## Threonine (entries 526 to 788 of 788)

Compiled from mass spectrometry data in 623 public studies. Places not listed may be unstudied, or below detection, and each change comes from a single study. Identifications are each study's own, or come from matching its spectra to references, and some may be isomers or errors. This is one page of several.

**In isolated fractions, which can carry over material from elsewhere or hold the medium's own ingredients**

- egg, polar extract (Apis mellifera)  1 study
- leaf, apoplastic fluid (Arabidopsis thaliana)  1 study
- cultured cells, culture medium (Bacteroides caecimuris)  1 study
- cultured cells, culture medium (Bifidobacterium animalis)  1 study
- cultured cells, culture medium (Blautia coccoides)  1 study
- cultured cells, culture medium (Clostridium innocuum)  1 study
- cultured cells, culture medium (Eggerthella lenta)  1 study
- cultured cells, culture medium (Enterocloster clostridioformis)  1 study
- cultured cells, culture medium (Enterococcus faecalis)  1 study
- cultured cells, culture medium (Flavonifractor plautii)  1 study
- endometrial mesenchymal stem cells, culture medium (Homo sapiens)  1 study
- HT-29 cells, culture medium (Homo sapiens)  1 study
- Caco-2 cells, culture medium (Homo sapiens)  1 study
- cardiac fibroblasts, culture medium (Homo sapiens)  1 study
- BT-474 cells, culture medium (Homo sapiens)  1 study
- CAR-T cells, culture medium (Homo sapiens)  1 study
- erythrocyte culture medium, culture medium (Homo sapiens)  1 study
- erythrocyte culture medium, culture medium (Homo sapiens with Babesia divergens)  1 study
- lymphoblastoid cell lines, culture medium (Homo sapiens)  1 study
- cultured cells, culture medium (Limosilactobacillus reuteri)  1 study
- cultured cells, culture medium (Muribaculum intestinale)  1 study
- skeletal muscle, mitochondrial matrix (Mus musculus)  1 study
- skeletal muscle, extramitochondrial buffer (Mus musculus)  1 study
- skeletal muscle, mitochondria (Mus musculus)  1 study
- C2C12 myotubes, culture medium (Mus musculus)  1 study
- heart interstitial fluid, interstitial fluid (Mus musculus)  1 study
- kidney interstitial fluid, interstitial fluid (Mus musculus)  1 study
- liver interstitial fluid, interstitial fluid (Mus musculus)  1 study
- lung interstitial fluid, interstitial fluid (Mus musculus)  1 study
- mesenchymal stem cells, cytosol (Mus musculus)  1 study
- mesenchymal stem cells, mitochondria (Mus musculus)  1 study
- brain, tissue homogenate supernatant (Mus musculus with Staphylococcus aureus)  1 study
- galea, tissue homogenate supernatant (Mus musculus with Staphylococcus aureus)  1 study
- periprosthetic tissue, tissue homogenate supernatant (Mus musculus with Staphylococcus aureus)  1 study
- cultured cells, culture medium (Streptococcus mutans)  1 study
- HEC-1-A cells, culture medium (Streptococcus pyogenes with Homo sapiens)  1 study
- cultured cells, culture medium (Turicimonas muris)  1 study
- cultured cells, culture medium (Veillonella parvula)  1 study
- reactor water, culture medium (microbial community)  1 study

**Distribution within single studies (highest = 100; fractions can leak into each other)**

- Canis lupus familiaris: duodenum 100, ileum 70, colon 3, rectum 2
- Quercus ilex: root 100, acorn 28, leaf 22
- Homo sapiens: HK-2 cells 100, 786-M2A cells 22, 786-M1A cells 20, 786-O cells 19

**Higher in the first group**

- human A549 lung carcinoma cells; mild starvation medium for 16 h vs control medium: 1.8× (n=4)
- FACS-sorted alveolar macrophages from bronchoalveolar lavage of adult mice; Tfam knockout vs wild type: 1.7× (n=3)
- human BIN-67 ovarian cancer cells; glutamine deprivation (24 h) vs untreated: 4.3× (n=4)
- serum of adult mice; chronic 10% CCl4 vs olive oil control: 1.5× (n=6)
- serum of adult mice; acute 5% CCl4 (single dose) vs olive oil control: 1.7× (n=6)
- bone marrow-derived macrophages from mice; LPS + IFN-gamma (18 h) vs untreated, in wild-type cells: 2.7× (n=4)
- brains of honeybee workers; workers aged 3 days vs newly emerged workers: 2.4× (n=15)
- brains of honeybee workers; workers aged 5 days vs newly emerged workers: 2.2× (n=15)
- bronchoalveolar lavage fluid of adult male C57BL/6 mice; bleomycin (1 week) vs saline: 1.6× (n=6)
- human BT-474 breast cancer cells; 20 mM dimethylmalonate vs untreated: 2.4× (n=3)
- human BT-474 breast cancer cells; 2 µM rotenone vs untreated (24 h): 1.5× (n=3)
- human BT-474 breast cancer cells; 5 µM rotenone vs untreated (24 h): 1.6× (n=3)
- human BT-474 breast cancer cells; 20 µM rotenone vs untreated (24 h): 2.5× (n=3)
- human BT-474 breast cancer cells; 40 µM rotenone vs untreated (24 h): 1.9× (n=3)
- human BT-474 breast cancer cells; 10 µM Fasnall vs vehicle: 1.5× (n=3)
- human BT-474 breast cancer cells; 20 µM Fasnall vs vehicle: 2× (n=3)
- human BT-474 breast cancer cells; 40 µM Fasnall vs vehicle: 2.8× (n=3)
- human BT-474 breast cancer cells (intracellular metabolites); 5 uM Fasnall vs untreated: 1.5× (n=3)
- human BT-474 breast cancer cells (intracellular metabolites); 40 uM Fasnall vs untreated: 2.2× (n=3)
- cecal contents of adult C57BL/6 mice; streptomycin treatment vs untreated: 3.1× (n=4)
- cecal contents of 129S1/SvImJ mice; vancomycin vs placebo, both on high-fat diet: 5.8× (n=4)
- cecal contents of C57BL/6J mice; vancomycin vs placebo, both on high-fat diet: 2.2× (n=4)
- cecal contents of C57BL/6 mice; DSS colitis (1.5% DSS for 5 days) vs control: 16× (n=5)
- luminal contents of the cecum of C57BL/6 mice; amoxicillin vs vehicle: 2× (n=6)
- cecal contents of male 129S6 mice fed a high-fat diet vs cecal contents of male C57BL/6J mice fed a high-fat diet; 129S6 vs C57BL/6J: 1.6× (n=6)
- cerebrospinal fluid of pediatric acute lymphoblastic leukemia patients; start of consolidation II vs diagnosis before treatment: 2.4× (n=57)
- luminal contents of the colon of C57BL/6 mice; amoxicillin vs vehicle: 1.9× (n=5)
- Salmonella Typhimurium ATCC 14028 cells grown in Luria-Bertani medium; LPM virulence-inducing medium (4 h) vs LB rich medium: 3.3× (n=3)
- Salmonella enterica serovar Typhimurium LT2 cells; ridA mutant vs wild type, both in minimal medium: 2.9× (n=10)
- culture supernatant of Bacteroides caecimuris grown anaerobically in modified BHI broth vs uninoculated modified BHI broth processed like culture supernatants; Bacteroides caecimuris culture vs uninoculated medium: 1.6× (n=4)
- culture supernatant of Flavonifractor plautii grown anaerobically in modified BHI broth vs uninoculated modified BHI broth processed like culture supernatants; Flavonifractor plautii culture vs uninoculated medium: 1.6× (n=4)
- met6 knockout Saccharomyces cerevisiae CEN.PK cells; 4 h methionine removal vs 0 h (methionine-supplemented): 3.5× (n=3)
- met6 knockout Saccharomyces cerevisiae CEN.PK cells; 15 h methionine removal vs 0 h (methionine-supplemented): 6.8× (n=3)
- SAM1 SAM2 double-knockout Saccharomyces cerevisiae cells (CEN.PK); 4 h after SAM withdrawal vs 0 h: 1.9× (n=3)
- SAM1 SAM2 double-knockout Saccharomyces cerevisiae cells (CEN.PK); 6 h after SAM withdrawal vs 0 h: 3.3× (n=3)
- SAM1 SAM2 double-knockout Saccharomyces cerevisiae cells (CEN.PK); 15 h after SAM withdrawal vs 0 h: 3.5× (n=3)
- culture medium conditioned by mouse non-small-cell lung cancer tumor-derived cell lines; PolG D256A mutant vs wild-type PolG tumor-derived cell lines: 3.8× (n=4)
- Salmonella enterica cells grown in MOPS-glucose minimal medium; 400 µM H2O2 (30 min) vs untreated: 3.7× (n=5)
- whole zebrafish embryos at 48 h post-fertilization; 5 nM rotenone vs vehicle (DMSO): 2.1× (n=3)
- stool of healthy adult volunteers; exclusive enteral nutrition diet vs omnivore diet: 2× (n=10)
- stool of people with primary Clostridioides difficile infection; week 2 vs week 1 after diagnosis: 1.6× (n=46)
- stool of people with primary Clostridioides difficile infection; week 4 vs week 1 after diagnosis: 1.7× (n=36)
- feces of infants and young children; age 2 months vs birth: 3.8× (n=40)
- gastrocnemius muscle of mice; high-fat diet vs control diet, both saline-treated: 1.6× (n=5)
- gastrocnemius muscle of mice; muscle insulin receptor and IGF-1 receptor double knockout vs control, both saline-treated: 1.6× (n=6)
- heart tissue of mice; CHCHD10 S55L mutant vs wild type at 125 days: 1.5× (n=6)
- heart tissue of mice; CHCHD10 S55L mutant vs wild type at 225 days: 2.1× (n=5)
- heart of symptomatic mice; CHCHD10 S59L/+ knock-in vs wild type: 1.7× (n=12)
- human K562 cells cultured in RPMI; 100 nM folic acid vs 2,000 nM folic acid (6 days): 1.6× (n=4)
- human K562 cells; SHIN1 (1.25 uM, 48 h) vs vehicle, both in 2000 nM folic acid: 1.5× (n=3)
- kidney cortex of male Sprague Dawley rats; moderate hyperglycemia (intensive insulin) vs severe hyperglycemia (standard insulin) in streptozotocin diabetes: 1.7× (n=12)
- perfusate of isolated pig kidneys perfused normothermically with autologous whole blood; 240 min vs baseline of perfusion, warm ischemia kidneys: 3.9× (n=6)
- red blood cell based perfusate of isolated normothermically perfused pig kidneys; 4 h of perfusion vs baseline in control kidneys: 50× (n=3)
- red blood cell based perfusate of isolated normothermically perfused pig kidneys; 4 h of perfusion vs baseline in warm ischemia kidneys: 15× (n=3)
- red blood cell based perfusate of isolated normothermically perfused pig kidneys; 4 h of perfusion vs baseline in cold ischemia kidneys: 28× (n=4)
- perfusate of normothermically perfused human kidneys donated after circulatory death and not used for transplantation; 60 min of perfusion vs baseline, kidneys donated after circulatory death: 12× (n=4)
- perfusate of normothermically perfused human kidneys donated after circulatory death and not used for transplantation; 2 h of perfusion vs baseline, kidneys donated after circulatory death: 19× (n=4)
- perfusate of normothermically perfused human kidneys donated after circulatory death and not used for transplantation; 4 h of perfusion vs baseline, kidneys donated after circulatory death: 27× (n=4)
- human Kuramochi ovarian cancer cells adapted to 320 uM olaparib; olaparib (320 uM, 24 h) vs untreated, in resistant cells: 1.7× (n=3)
- whole 7-day-old zebrafish larvae; ndufs2-/- vs wild type: 6.9× (n=3)
- rosette leaves of 3-week-old Arabidopsis thaliana Col-0 (DR5 line) plants; drought for 12 days vs well-watered, wild type: 1.5× (n=5)
- rosette leaves of 3-week-old Arabidopsis thaliana Col-0 (DR5 line) plants; drought for 14 days vs well-watered, wild type: 4.2× (n=5)
- leaves of 14-day-old maize plants; 38°C vs 28°C growth, mock-inoculated: 2.6× (n=5)
- leaves of 14-day-old maize plants; Cochliobolus heterostrophus inoculation vs mock, both after heat stress and return to 28°C: 2× (n=4)
- liver of adult male C57BL/6J mice; CDAHFD for 1 week vs standard chow diet: 2× (n=6)
- liver of female rats; involution day 2 vs lactation day 10: 4.8× (n=5)
- liver of female rats; involution day 4 vs lactation day 10: 2.1× (n=4)
- liver of female rats; involution day 6 vs lactation day 10: 1.8× (n=5)
- liver of female rats; involution day 8 vs lactation day 10: 2.5× (n=5)
- liver of female rats; involution day 10 vs lactation day 10: 2.5× (n=4)
- liver of pigs; Pseudomonas aeruginosa sepsis (18 h) vs saline infusion: 1.5× (n=9)
- liver of C57BL/6 mice; day 1 vs day 7 after birth: 2× (n=3)
- liver of adult mice; iron dextran infusion vs saline infusion, without irradiation: 1.8× (n=4)
- liver of mice; chronic 5% CCl4 vs olive oil control: 1.7× (n=6)
- liver of mice; chronic 10% CCl4 vs olive oil control: 2.1× (n=6)
- liver of mice; acute 5% CCl4 vs olive oil control: 1.9× (n=6)
- liver of adult zebrafish; antimicrobials vs untreated control: 2× (n=8)
- human MDA-MB-468 breast cancer cells; homocysteine medium (24 h) vs methionine medium: 1.6× (n=4)
- human MDA-MB-468 breast cancer cells; homocysteine medium (48 h) vs methionine medium: 1.6× (n=4)
- mouse erythroleukemia (MEL) cells; SHIN1 (1.25 uM) vs vehicle, both in 2000 nM folic acid: 2× (n=3)
- mouse erythroleukemia (MEL) cells in culture; 100 nM folic acid for 6 days vs 2,000 nM folic acid: 2.1× (n=3)
- mouse erythroleukemia (MEL) cells in culture; 100 nM folic acid for 8 days vs 2,000 nM folic acid: 2.2× (n=3)
- mother bulbs of field-grown Corydalis yanhusuo; maturity period vs expansion period: 4.6× (n=3)
- periprosthetic tissue homogenate supernatant from C57BL/6J mice with S. aureus prosthetic joint infection; day 14 vs day 3 post-infection: 1.7× (n=5)
- seeds of cowpea (Vigna unguiculata); soaked 5 h vs control (unsoaked) seeds: 1.5× (n=3)
- seeds of cowpea (Vigna unguiculata); germinated 24 h (30 °C, 6 h light, 110% water) vs soaked 5 h: 9.7× (n=3)
- seeds of cowpea (Vigna unguiculata); 35 °C vs 25 °C germination, both dark and 80% water: 4× (n=3)
- seeds of Lens culinaris cv. Anicia; early imbibition at 25°C (12 h) vs dry seeds: 9.7× (n=3)
- seeds of Lens culinaris cv. Anicia; late (24 h) vs early (12 h) imbibition at 25°C: 3.8× (n=3)
- seeds of Lens culinaris cv. Anicia; early imbibition at 30°C (8 h) vs dry seeds: 13× (n=3)
- seeds of Lens culinaris cv. Anicia; late (24 h) vs early (8 h) imbibition at 30°C: 2.7× (n=3)
- whole seedlings of Arabidopsis thaliana Col-0 grown in liquid culture; Ky-2 plus NaCl vs NaCl alone, 10 h: 1.8× (n=6)
- whole seedlings of Arabidopsis thaliana Col-0 grown in liquid culture; Ky-2 vs untreated, no NaCl: 1.7× (n=3)
- shoots of 2-week-old Arabidopsis thaliana Col plants grown under high CO2; 24 h vs 2 min after shift from high CO2 to ambient air: 2.1× (n=3)
- shoots of 2-week-old Arabidopsis thaliana Col plants grown under high CO2; 12 h vs 2 min after shift from high CO2 to ambient air, cytGLYK line: 2.1× (n=3)
- shoots of 2-week-old Arabidopsis thaliana Col plants grown under high CO2; 24 h vs 2 min after shift from high CO2 to ambient air, cytGLYK line: 2.4× (n=3)
- skeletal muscle of mice; muscle insulin receptor and IGF-1 receptor double knockout vs control: 1.9× (n=6)
- skeletal muscle of BALB/c mice; 5-FU vs untreated, in tumor-bearing mice: 1.7× (n=6)
- son bulbs of field-grown Corydalis yanhusuo; maturity period vs expansion period: 2.4× (n=3)
- Toxoplasma gondii tachyzoites grown in human myotube cultures and filter-purified; sodium fluoroacetate (500 µM, 3 d) vs solvent control: 2.8× (n=3)
- urine from isolated normothermically perfused pig kidneys; 22 h cold ischemia vs no ischemia, urine from second hour of perfusion: 4.1× (n=6)
- whole bodies of adult female Canton-S Drosophila melanogaster; tyrosine-depleted vs complete holidic medium, both with 40% total amino acids: 1.8× (n=6)

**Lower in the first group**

- mouse 3T3-L1 cells; MDI differentiation day 8 vs undifferentiated: 2.9× (n=3)
- human 786-M1A clear cell renal carcinoma metastatic cells cultured in Plasmax with 2.5% FBS vs human HK2 renal proximal tubule epithelial cells cultured in Plasmax with 2.5% FBS; 786-M1A ccRCC cells vs HK2 renal epithelial cells: 3.4× (n=12)
- human 786-M2A clear cell renal carcinoma metastatic cells cultured in Plasmax with 2.5% FBS vs human HK2 renal proximal tubule epithelial cells cultured in Plasmax with 2.5% FBS; 786-M2A ccRCC cells vs HK2 renal epithelial cells: 3.3× (n=12)
- human 786-O clear cell renal carcinoma cells cultured in Plasmax with 2.5% FBS vs human HK2 renal proximal tubule epithelial cells cultured in Plasmax with 2.5% FBS; 786-O ccRCC cells vs HK2 renal epithelial cells: 3.8× (n=12)
- blood plasma of C57BL/6 mice; aged vs young: 1.5× (n=5)
- blood plasma of fasting northern elephant seals; 120 min vs 0 min of insulin infusion, late fasting: 1.8× (n=5)
- blood plasma of healthy adults with overweight or obesity; low-dose glucagon infusion 71 h vs before infusion: 1.9× (n=11)
- blood plasma of healthy adults with overweight or obesity; high-dose glucagon infusion 4 h vs before infusion: 1.7× (n=10)
- blood plasma of healthy adults with overweight or obesity; high-dose glucagon infusion 71 h vs before infusion: 2.3× (n=10)
- blood plasma of healthy adults with overweight or obesity; low-dose glucagon vs placebo, both at 71 h of infusion: 1.9× (n=10)
- blood plasma of healthy adults with overweight or obesity; high-dose glucagon vs placebo, both at 71 h of infusion: 2.2× (n=10)
- plasma of mice bearing WM3000 human melanoma xenografts; LCT-MCT ketogenic diet vs control diet: 1.6× (n=12)
- plasma of adult male C57BL/6 mice fasted for 6 h; 4°C vs room temperature exposure for 6 h, fasted: 1.5× (n=20)
- serum of Brahman calves; 4 days after weaning vs at weaning, in calm female calves: 1.8× (n=5)
- serum of Brahman calves; 4 days after weaning vs at weaning, in calm male calves: 2× (n=5)
- serum of 15-month-old male mice; 4 h fast vs fed, wild type: 1.6× (n=6)
- serum of 15-month-old male mice; 4 h fast vs fed, SIRT1 overexpression: 2.2× (n=7)
- serum of 15-month-old male mice; 16 h fast vs fed, SIRT6 overexpression: 1.7× (n=6)
- serum of 15-month-old male mice; 4 h fast vs fed, SIRT6 overexpression: 2.2× (n=6)
- blood serum of male Wistar IGS rats; RYGB surgery vs diet-induced obesity without surgery: 2.3× (n=9)
- serum of human adults; sepsis-induced direct ARDS vs non-ARDS controls: 1.8× (n=30)
- serum of adult male C57BL/6J mice; offspring high-fat diet vs control diet, mothers on control diet: 1.5× (n=7)
- serum of adult mice; TgLC vs TgL mice after tamoxifen, both fed: 1.7× (n=4)
- serum of adult mice; fasted vs fed in TgL mice after tamoxifen: 1.8× (n=4)
- mature seeds (caryopses) of rice; cultivar Kasalath (indica) vs cultivar Nipponbare (japonica): 1.7× (n=4)
- CD8 CAR-T cells generated in vitro from mouse lymph node and spleen T cells; MCJ knockout vs wild type: 2.9× (n=3)
- cecal contents of 129S1/SvImJ mice; metronidazole vs placebo, both on high-fat diet: 1.6× (n=4)
- cecal contents of C57BL/6J mice; metronidazole vs placebo, both on high-fat diet: 3.1× (n=4)
- cecal content of cefoperazone-treated adult C57BL/6 mice; 12 h after C. difficile challenge vs before challenge: 1.8× (n=7)
- cecal content of cefoperazone-treated adult C57BL/6 mice; 24 h after C. difficile challenge vs before challenge: 3.2× (n=7)
- cecal content of cefoperazone-treated adult C57BL/6 mice; 30 h after C. difficile challenge vs before challenge: 4.5× (n=7)
- cecal contents of adult male Swiss Webster mice; five-member bacterial community vs germ-free: 6.5× (n=9)
- cecal contents of adult male Swiss Webster mice; six-member bacterial community vs germ-free: 5.3× (n=9)
- cecal contents of adult male Swiss Webster mice; conventional microbiota vs germ-free: 2.2× (n=3)
- cecal contents of adult male Swiss Webster mice; Bacteroides thetaiotaomicron mono-colonization vs germ-free: 5.9× (n=4); this study has 2 more such comparisons
- cecum content of 12-week-old mice; simplified microbiota colonization vs germ-free: 14× (n=8)
- cecum content of 12-week-old mice; SPF microbiota colonization vs germ-free: 44× (n=7)
- cecal contents of BALB/c mice colonized with a 14-member synthetic human gut microbiota vs cecal contents of germ-free BALB/c mice; 14SM colonization vs germ-free, both on fiber-free diet: 8.4× (n=4)
- cecal contents of BALB/c mice colonized with a 14-member synthetic human gut microbiota vs cecal contents of germ-free BALB/c mice; 14SM colonization vs germ-free, both on fiber-rich diet: 8.3× (n=4)
- postmortem cortex of adult human males; Fragile X syndrome vs typically developing: 1.9× (n=6)
- fresh cerebrospinal fluid of CD-1 mice vs fresh cerebrospinal fluid of adult CD-1 mice; embryonic (E14.5) CSF vs adult female CSF, both fresh: 2.7× (n=4)
- frozen cerebrospinal fluid of CD-1 mice vs frozen cerebrospinal fluid of adult CD-1 mice; embryonic (E14.5) CSF vs adult female CSF, both frozen: 1.5× (n=4)
- Salmonella Typhimurium ATCC 14028 cells grown in Luria-Bertani medium; LPM 20 h vs LPM 4 h: 4× (n=3)
- Salmonella enterica serovar Typhimurium LT2 cells; 1 mM L-isoleucine vs no supplement, in ridA mutant: 2.2× (n=10)
- Salmonella enterica serovar Typhimurium LT2 cells; 1 mM glycine vs no supplement, in ridA mutant: 1.9× (n=10)
- Saccharomyces cerevisiae cells grown in YPAD medium; rapamycin vs DMSO, wild-type: 1.8× (n=4)
- Saccharomyces cerevisiae cells grown in YPAD medium; gem1 knockout vs wild-type, both DMSO: 1.8× (n=4)
- Saccharomyces cerevisiae cells grown in synthetic complete medium; histone H3 H113N mutant vs wild type: 1.6× (n=5)
- Streptococcus gordonii DL1 cells grown in chemically defined medium with 0.2% glucose; 5% D-tagatose vs no D-tagatose, both with 0.2% glucose: 2.1× (n=4)
- spent culture medium of Veillonella parvula grown anaerobically in SK medium; lactate plus nitrate vs lactate alone: 3.3× (n=3)
- anaerobic liquid cultures of Eggerthella lenta (cells and medium); 48 h vs 6 h of growth in BHI-R medium: 4.4× (n=3)
- anaerobic liquid cultures of Fusobacterium nucleatum (cells and medium); 48 h vs 6 h of growth in CHG medium: 33× (n=3)
- anaerobic liquid cultures of Fusobacterium nucleatum (cells and medium); 48 h vs 6 h of growth in Gifu medium: 21× (n=3)
- anaerobic liquid cultures of Fusobacterium nucleatum (cells and medium); 48 h vs 6 h of growth in Mega medium: 16× (n=3)
- non-axenic Prochlorococcus MED4 cultures with associated heterotrophic bacteria; high-dose P-SSP7 infection vs no virus, 36 h: 4.7× (n=3)
- non-axenic Prochlorococcus MED4 cultures with associated heterotrophic bacteria; high-dose P-SSP7 infection vs no virus, 48 h: 4.2× (n=3)
- culture medium conditioned by activated mouse OT-I CD8+ T cells vs cell culture medium without cells, incubated for 48 h; medium after 48 h of activated T cell culture vs blank medium at 48 h: 2.1× (n=3)
- feces of germ-free C57BL/6 mice; Bacteroides acidifaciens colonization vs germ-free: 34× (n=4)
- feces of germ-free C57BL/6 mice; Clostridia consortium colonization vs germ-free: 6.8× (n=4)
- feces of germ-free C57BL/6 mice; Escherichia coli colonization vs germ-free: 29× (n=3)
- feces of adult male Swiss Webster mice; six-member bacterial community vs germ-free: 4.6× (n=3)
- feces of adult male Swiss Webster mice; conventional microbiota vs germ-free: 2.7× (n=3)
- feces of adult male Swiss Webster mice; Bacteroides thetaiotaomicron mono-colonization vs germ-free: 17× (n=4)
- feces of adult male Swiss Webster mice; Clostridium sporogenes mono-colonization vs germ-free: 11× (n=4)
- feces of adult male Swiss Webster mice; Citrobacter portucalensis mono-colonization vs germ-free: 17× (n=8)
- feces of female C57BL/6J mice bearing subcutaneous tumors; high-cellulose purified diet vs low-fiber purified diet, both with anti-PD-1: 2.1× (n=6)
- feces of adult male C57BL/6 mice; Altered Schaedler flora colonization vs germ-free: 3.9× (n=6)
- feces of adult male C57BL/6 mice; specific pathogen free microbiota vs germ-free: 1.8× (n=6)
- guts (crop removed) of Apis mellifera worker honeybees; day 5 workers vs newly emerged workers (day 0): 1.8× (n=15)
- guts (crop removed) of Apis mellifera worker honeybees; experienced foragers vs newly emerged workers (day 0): 1.8× (n=11)
- heart tissue of 1-year-old rats; human amylin transgenic (HIP) vs wild type: 1.7× (n=8)
- human HEK293T cells; UQCRC1 knockout vs wild type: 1.5× (n=6)
- human HT1080 cells; ML162 (10 µM, 2 h) vs DMSO: 1.8× (n=3)
- human HT1080 cells; RSL3 (10 µM, 2 h) vs DMSO: 1.7× (n=3)
- mouse HY15549 iSNAT2 KPC pancreatic cancer cells (endogenous Slc38a2 deleted, dox-inducible human SLC38A2); SNAT2 knockout (no doxycycline) vs SNAT2 re-expressed (doxycycline): 3× (n=5)
- kidney cortex of male Sprague Dawley rats; severe hyperglycemia (streptozotocin diabetes, standard insulin) vs non-diabetic control: 1.9× (n=12)
- perfusate of isolated pig kidneys perfused normothermically with autologous whole blood; 22 h cold ischemia vs no ischemia, after 240 min of perfusion: 1.6× (n=6)
- perfusate of isolated pig kidneys perfused normothermically with autologous whole blood; 60 min warm ischemia vs no ischemia, after 240 min of perfusion: 2.3× (n=6)
- perfusate of isolated pig kidneys perfused normothermically with autologous whole blood; 60 min warm ischemia vs no ischemia, after 60 min of perfusion: 2.3× (n=6)
- red blood cell based perfusate of isolated normothermically perfused pig kidneys; warm ischemia vs control kidneys, at 4 h of perfusion: 2.2× (n=3)
- red blood cell based perfusate of isolated normothermically perfused pig kidneys; cold ischemia vs control kidneys, at 4 h of perfusion: 1.5× (n=3)
- red blood cell based perfusate of isolated normothermically perfused pig kidneys; warm ischemia vs control kidneys, at 1 h of perfusion: 2.5× (n=3)
- human Kuramochi ovarian cancer cells adapted to 320 uM olaparib vs human Kuramochi ovarian cancer cells, drug-naive parental; olaparib-resistant (T320) vs drug-naive parental, both off drug: 1.6× (n=3)
- whole wandering third-instar larvae of Drosophila melanogaster carrying daGAL4 driver only; low-nutrient diet vs standard diet, in control larvae: 2.4× (n=5)
- leaves of 4-week-old Brassica nigra plants; Pieris brassicae caterpillar herbivory vs no herbivory: 1.5× (n=10)
- liver of 1-year-old rats; human amylin transgenic (HIP) vs wild type: 2.6× (n=10)
- liver of C57BL/6 mice; day 21 vs day 7 after birth: 3.8× (n=5)
- liver of C57BL/6 mice; day 28 vs day 7 after birth: 3.8× (n=5)
- liver of C57BL/6 mice; day 56 vs day 7 after birth: 4.1× (n=5)
- liver of adult female NSG mice; Fasnall (6 h) vs control: 1.9× (n=3)
- human MDA-MB-231 breast cancer cells; hSPAR overexpression vs empty vector: 2.1× (n=3)
- human MDA-MB-231 breast cancer cells; hSPAR-C overexpression vs empty vector: 2.2× (n=3)
- WM3000 human melanoma xenograft tumors in mice; long-chain triglyceride ketogenic diet vs control diet: 1.9× (n=12)
- WM3000 human melanoma xenograft tumors in mice; LCT-MCT ketogenic diet vs control diet: 2.1× (n=12)
- WM3311 human melanoma xenograft tumors in mice; long-chain triglyceride ketogenic diet vs control diet: 1.5× (n=9)
- bone marrow mesenchymal stem cells from mouse, commercially obtained, cultured; hypoxia vs normoxia: 1.5× (n=4)
- cytosolic fraction of mouse bone marrow mesenchymal stem cells, cultured; hypoxia vs normoxia: 1.5× (n=4)
- mitochondrial fraction of mouse bone marrow mesenchymal stem cells, cultured; hypoxia vs normoxia: 2.1× (n=4)
- human monocyte-derived macrophages differentiated with M-CSF; Leishmania donovani infection (12 h) vs uninfected: 3.1× (n=7)
- human monocyte-derived macrophages differentiated with M-CSF; Leishmania donovani infection (36 h) vs uninfected: 2.9× (n=5)
- red blood cells of adult male C57BL/6 mice; Prdx2 knockout vs wild type, biotin-labelled cells at 15 days: 1.6× (n=4)
- human SEM leukemia cells expressing RFP; SLC31A1 knockout vs control intergenic sgRNA, both expressing RFP: 2.5× (n=3)
- shoots of Arabidopsis thaliana accession Col-0; nitrogen deficiency vs nitrogen sufficient, both well watered: 2.1× (n=6)
- shoots of Arabidopsis thaliana accession Bur-0; nitrogen deficiency vs nitrogen sufficient, both well watered: 3.4× (n=7)
- shoots of Arabidopsis thaliana accession Bur-0; combined drought and nitrogen deficiency vs well watered nitrogen sufficient: 1.7× (n=7)
- shoots of Arabidopsis thaliana accession Cvi-0; nitrogen deficiency vs nitrogen sufficient, both well watered: 5.7× (n=7)
- shoots of Arabidopsis thaliana accession Cvi-0; combined drought and nitrogen deficiency vs well watered nitrogen sufficient: 1.6× (n=8)
- skeletal muscle of BALB/c mice; CT26 tumor-bearing vs non-tumor-bearing: 1.7× (n=6)
- small cell lung cancer cells derived from Rb1/Trp53 floxed (RP) mouse tumours; ASCL1-high neuroendocrine floaters vs ASCL1-low non-neuroendocrine stickers: 1.6× (n=10)
- urine of healthy adult men; metformin treatment vs control: 1.8× (n=20)
- whole Caenorhabditis elegans worms; fasting for 4 hours vs fed ad libitum: 2.6× (n=3)

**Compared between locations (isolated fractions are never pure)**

- intestinal contents of healthy adult dogs; colon vs ileum: 10× lower (n=6)
- Mus musculus; kidney vs liver: 1.8× lower (n=3)
- Mus musculus; kidney vs heart: 1.9× lower (n=8)
- Quercus ilex; root vs leaf: 3.7× higher (n=3)
- particulate matter from sea-ice meltwater near Palmer Station, western Antarctic Peninsula vs particulate matter from surface seawater near Palmer Station, western Antarctic Peninsula; sea-ice meltwater vs seawater: 7.5× lower (n=3)
- suspended particulate matter from the North Pacific Subtropical Gyre collected on 0.2 um filters; deep chlorophyll maximum vs surface: 1.9× higher (n=33)
- suspended particulate matter from the North Pacific Subtropical Gyre collected on 0.2 um filters; 175 m vs deep chlorophyll maximum: 3.5× lower (n=33)
- Corydalis yanhusuo; son bulb vs mother bulb, expansion period: 1.7× higher (n=3)